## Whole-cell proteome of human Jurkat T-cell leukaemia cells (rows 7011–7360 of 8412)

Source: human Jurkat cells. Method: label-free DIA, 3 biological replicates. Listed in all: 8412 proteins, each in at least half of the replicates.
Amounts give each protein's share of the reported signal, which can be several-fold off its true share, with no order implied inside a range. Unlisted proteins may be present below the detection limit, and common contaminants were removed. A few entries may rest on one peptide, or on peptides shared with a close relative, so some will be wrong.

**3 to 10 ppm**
• ABCC2
• ABHD6
• ABL1
• ACOT2
• AGAP1
• AHCYL2
• AJUBA
• AKAP12
• AKNA
• ANGEL2
• ANKRD27
• ANKRD40
• AP1M2
• AP3S2
• APBB2
• APOL3
• APPBP2
• ARHGEF10L
• ARHGEF4
• ARL4C
• ARNT2
• ARSA
• ATM
• ATP7A
• ATP9A
• ATXN1L
• BARD1
• BASP1
• BBS4
• BICRA
• BLZF1
• BRMS1L
• C11orf97
• C19orf12
• C2CD3
• C6orf136
• C9orf72
• CAMKK1
• CAPN2
• CARD8
• CASTOR1
• CBFA2T2
• CBX6
• CCDC77
• CD109
• CD151
• CD274
• CD55
• CDK16
• CENPQ
• CEP95
• CERK
• CHKA
• CHML
• CHSY1
• CINP
• CLN5
• CNOT6
• COA5
• COL14A1
• COL18A1
• COL25A1
• COQ10A/COQ10B
• CRTC3
• CSGALNACT2
• CTBP2
• CTPS2
• CYP1B1
• DACH1
• DCAF6
• DDAH1
• DDX3Y
• DENND11
• DHRS7B
• DNAJC16
• DNAL1
• DNMT3B
• DPP8
• DSTYK
• DYNC2H1
• EEPD1
• EFNB1
• EPB41L3
• EPC1
• EPM2AIP1
• ERBB2
• ERCC6
• ERICH5
• ERO1B
• EVI5L
• EXO1
• EXTL2
• F11R
• F13A1
• FADS3
• FAIM
• FAM171A2
• FBXL20
• FBXO11
• FKBP7
• FNDC3B
• FOXO3
• FRA10AC1
• FRMD4A
• FUOM
• GABPB2
• GALNT3
• GANC
• GATA4
• GATA6
• GATAD1
• GDPD1
• GFI1
• GHDC
• GLCCI1
• GNPTG
• GOLIM4
• GORAB
• GPCPD1
• GPR180
• GUF1
• GZF1
• HACD1
• HENMT1
• HIP1
• HOOK2
• HOXB7
• HPS5
• HYCC1
• IFT43
• IGF1R
• IGF2BP2
• IGSF3
• IKZF1
• INO80B
• INPP5A
• INTS6L
• ITPKC
• JAG2
• KCT2
• KDM6A
• KIAA0930
• KIF13A
• KIF17
• KIF1C
• KLF13
• KLHDC10
• KLHL11
• KPTN
• KRCC1
• L3HYPDH
• LAMA3
• LCOR
• LIAT1
• LRRC8B
• LRRC8D
• MAFF
• MAN2A2
• MAN2B2
• MAP2K6
• MAPK7
• MBOAT2
• MBP
• MCM8
• MEF2A
• MGAT1
• MIB2
• MID1
• MLLT10
• MLX
• MLXIP
• MOSPD1
• MPDZ
• MPHOSPH9
• MPV17
• MRM2
• MRPL52
• MSANTD2
• MTHFD2L
• MTRF1L
• MYO1C
• MYO1D
• NAA16
• NAGPA
• NCOA4
• NDUFA1
• NEFL
• NEIL3
• NET1
• NEURL4
• NFIX
• NFYB
• NHSL2
• NOL3
• NOTCH1
• NPHP4
• NR2F2
• OASL
• OGDHL
• OPLAH
• OSBPL10
• OSBPL2
• P4HA2
• PABIR1
• PACS2
• PALD1
• PAM
• PAPSS2
• PARL
• PATZ1
• PCDH18
• PDE4DIP
• PECR
• PEG10
• PEX10
• PHACTR2
• PIGG
• PIGH
• PIK3C2B
• PITPNC1
• PITPNM2
• PKIG
• PLEK
• PLEKHA8P1/PLEKHA8
• PLEKHG2
• PLPP6
• PNMA8A
• POGLUT2
• PORCN
• PPCDC
• PPP2R3B
• PRAG1
• PRDM15
• PRIMPOL
• PRKAB2
• PRKD3
• PSD4
• PXDN
• RAB3IP
• RAB6B
• RAD54L
• RAD9A
• RASGRP1
• RASSF7
• RAVER2
• RBM23
• RBM47
• RBSN
• RDH10
• RNF115
• RNF123
• RNF146
• RPGR
• RRM2B
• RSPRY1
• S100PBP
• SALL1
• SARAF
• SAV1
• SCAP
• SCEL
• SDHAF3
• SEPHS2
• SIK2
• SLC16A10
• SLC23A2
• SLC25A40
• SLC25A51
• SLC2A3
• SLC30A6
• SLC39A1
• SLC6A6
• SLC9A1
• SMAD3
• SMIM26
• SMOX
• SMPD2
• SNRNP35
• SNX19
• SNX24
• SNX30
• SOWAHC
• SPINT1
• SPOP
• SPRTN
• SREK1IP1
• SSH3
• STK33
• STK35
• STON2
• SUFU
• SYNJ2
• SYS1
• TADA2A
• TARS3
• TASP1
• TBC1D31
• TBCEL
• TCHP
• TEFM
• THADA
• TMEM14C
• TMEM177
• TMEM223
• TMEM87B
• TMTC3
• TPRG1L
• TRAF3IP1
• TRAF5
• TRIM24
• TRIM62
• TRMT2B
• TSC22D2
• TSHR
• TTC14
• TTC28
• UBALD1
• ULK3
• USP25
• USP6NL
• UVSSA
• VANGL1
• VIP
• VPS13B
• WDR24
• WDR45
• WEE1
• WFS1
• YAE1
• ZBTB1
• ZBTB17
• ZBTB2
• ZBTB24
• ZER1
• ZFTRAF1
• ZMAT3
• ZMIZ2
• ZNF101
• ZNF174
• ZNF189
• ZNF264
• ZNF280D
• ZNF445
• ZNF580
• ZNF595
• ZNF680
• ZNF689
• ZNF740
• ZSCAN25
• ZUP1